**TG 22:5_32:0**

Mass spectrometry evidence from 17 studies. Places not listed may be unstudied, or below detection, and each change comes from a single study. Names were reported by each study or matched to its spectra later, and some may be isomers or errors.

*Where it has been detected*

- blood plasma (Homo sapiens) [4 studies]
- liver (Mus musculus) [2 studies]
- blood serum (Bos taurus) [1 study]
- melanoma xenograft tumor (Homo sapiens with Mus musculus) [1 study]
- blood serum (Homo sapiens) [1 study]
- adipose stem cells (Homo sapiens) [1 study]
- umbilical cord blood plasma (Homo sapiens) [1 study]
- MCF-7 cells (Homo sapiens) [1 study]
- T-47D cells (Homo sapiens) [1 study]
- A549 cells (Homo sapiens) [1 study]
- T3M4 cells (Homo sapiens) [1 study]
- bone marrow-derived macrophages (Mus musculus) [1 study]
- liver tumor (Mus musculus) [1 study]
- blood plasma (Mus musculus) [1 study]
- white adipose tissue (Myotis lucifugus) [1 study]

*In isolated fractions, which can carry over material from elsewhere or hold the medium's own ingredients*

- SH-SY5Y cells, endolysosomes (Homo sapiens) [1 study]

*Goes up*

- plasma of mice bearing A375 human melanoma xenografts | long-chain triglyceride ketogenic diet vs control diet | 1.8× (n=11)
- plasma of mice bearing A375 human melanoma xenografts | LCT-MCT ketogenic diet vs control diet | 1.7× (n=10)
- plasma of mice bearing WM3000 human melanoma xenografts | long-chain triglyceride ketogenic diet vs control diet | 2× (n=12)
- plasma of mice bearing WM3000 human melanoma xenografts | LCT-MCT ketogenic diet vs control diet | 2.3× (n=12)
- bone marrow-derived macrophages from male C57BL/6J mice | acetylated LDL preload vs untreated | 14× (n=4)
- bone marrow-derived macrophages from male C57BL/6J mice | TLR3 ligand (48 h) vs untreated | 28× (n=4)
- bone marrow-derived macrophages from male C57BL/6J mice | TLR4 ligand (48 h) vs untreated | 39× (n=4)
- bone marrow-derived macrophages from male C57BL/6J mice | TLR3 ligand (48 h) vs no ligand, both preloaded with acetylated LDL | 3.6× (n=4); this study has 2 more such comparisons
- bone marrow-derived macrophages differentiated in culture from C57BL/6J mice | TLR3 ligand (24 h) vs untreated | 5.5× (n=4)
- bone marrow-derived macrophages differentiated in culture from C57BL/6J mice | TLR4 ligand (24 h) vs untreated | 3.6× (n=4)
- bone marrow-derived macrophages differentiated in culture from C57BL/6J mice | TLR2 ligand (48 h) vs untreated | 1.5× (n=4)
- bone marrow-derived macrophages differentiated in culture from C57BL/6J mice | TLR3 ligand (48 h) vs untreated | 30× (n=4); this study has 2 more such comparisons
- bone marrow-derived macrophages from C57BL/6J mice | TLR3 ligand (48 h) vs untreated, wild type | 17× (n=3)
- bone marrow-derived macrophages from C57BL/6J mice | TLR4 ligand (48 h) vs untreated, wild type | 18× (n=4)
- bone marrow-derived macrophages from C57BL/6J mice | TLR2 ligand (48 h) vs untreated | 1.9× (n=4)
- bone marrow-derived macrophages from C57BL/6J mice | TLR3 ligand (48 h) vs untreated | 55× (n=4)
- bone marrow-derived macrophages from C57BL/6J mice | TLR4 ligand (48 h) vs untreated | 26× (n=4)
- bone marrow-derived macrophages from C57BL/6J mice | TLR7 ligand (48 h) vs untreated | 13× (n=4); this study has 2 more such comparisons
- bone marrow-derived macrophages from C57BL/6J mice, wild-type | interferon-beta vs untreated | 1.9× (n=4)
- bone marrow-derived macrophages from C57BL/6J mice, wild-type | interferon-gamma vs untreated | 2.2× (n=4)
- bone marrow-derived macrophages from C57BL/6J mice, wild-type | TLR3 ligand vs untreated | 17× (n=4)
- bone marrow-derived macrophages from C57BL/6J mice, wild-type | TLR4 ligand vs untreated | 8.5× (n=4); this study has 3 more such comparisons
- liver of adult male C57BL/6N mice | high fat diet vs control diet, both PBS injected | 13× (n=4)
- human MCF-7 breast cancer cells | giredestrant (7 days) vs DMSO | 2.9× (n=4)
- human MCF-7 breast cancer cells | giredestrant (14 days) vs DMSO | 2.1× (n=4)
- human MCF-7 breast cancer cells | giredestrant (1 nM, 7 days) vs DMSO | 4× (n=4)
- human MCF-7 breast cancer cells | palbociclib (200 nM, 7 days) vs DMSO | 2.4× (n=4)
- human MCF-7 breast cancer cells | giredestrant plus palbociclib (7 days) vs DMSO | 11× (n=4)
- human T-47D breast cancer cells | giredestrant (1 nM, 7 days) vs DMSO | 2.2× (n=4)
- human T-47D breast cancer cells | palbociclib (200 nM, 7 days) vs DMSO | 1.7× (n=4)
- human T-47D breast cancer cells | giredestrant plus palbociclib (7 days) vs DMSO | 2.9× (n=4)